Gallus gallus HIKESHI – Protein Hikeshi [Q5ZK09]

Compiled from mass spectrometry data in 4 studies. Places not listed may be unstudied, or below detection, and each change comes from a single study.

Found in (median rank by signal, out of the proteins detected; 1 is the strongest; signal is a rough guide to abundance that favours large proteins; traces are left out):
- brain; rank 1900 of 6300 (1 study)
- DF-1 cells (Gallus gallus with Infectious bursal disease virus); rank 1400 of 2900 (1 study)
- DF-1 cells; rank 1600 of 2800 (1 study)
- DT40 cells; rank 2900 of 6100 (1 study)
- midbrain; rank 4000 of 5800 (1 study)